Caenorhabditis elegans Putative fatty acid elongase 3 (elo-3)

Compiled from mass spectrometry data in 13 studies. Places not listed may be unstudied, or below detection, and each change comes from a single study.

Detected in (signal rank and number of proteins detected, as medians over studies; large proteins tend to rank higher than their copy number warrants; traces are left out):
- L4 larva: rank 1700 of 6000 (1 study)
- intestine: rank 1000 of 2100 (1 study)
- whole body: rank 1700 of 5100 (5 studies, 1200 to 2500)
- larva: rank 1800 of 3300 (1 study)
- whole organism: rank 2600 of 5200 (2 studies, 2100 to 3100)
- whole animal: rank 3100 of 5500 (2 studies, 3000 to 3300)

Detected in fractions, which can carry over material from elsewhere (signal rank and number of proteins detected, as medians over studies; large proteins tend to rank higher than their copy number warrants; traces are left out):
- L4 larva, mitochondria: rank 670 of 5900 (1 study)

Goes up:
- whole daf-2(e1370) mutant Caenorhabditis elegans larvae; L3 larvae (exiting dauer) vs dauer larvae: quantified only in L3 larva (n=3)
- whole adult C. elegans worms; daf-2(e1370) vs wild type, both at day 15 of adulthood: 2.9x (n=4)

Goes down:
- whole adult C. elegans worms; day 5 vs day 1 of adulthood, wild type: 2.9x (n=4)
- whole adult C. elegans worms; day 15 vs day 1 of adulthood, wild type: 3.1x (n=4)
- whole adult Caenorhabditis elegans worms fed E. coli HT115; adult day 12 vs adult day 2, both control RNAi: 2.6x (n=5)
- whole wild-type Caenorhabditis elegans worms grown on E. coli; metformin (100 mM) vs untreated, in wild-type worms: 1.8x (n=3)

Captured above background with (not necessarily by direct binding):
- streptavidin pull-downs from whole-worm lysates of Caenorhabditis elegans; SUTU-7::TurboID pull-down vs rab-3 promoter TurboID control pull-down: 9x (n=3)

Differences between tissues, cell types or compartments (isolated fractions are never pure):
- Caenorhabditis elegans; gonad vs intestine, tissue pooled from five worms: 23x lower (n=4)
- Caenorhabditis elegans; gonad vs intestine: quantified only in intestine (n=3)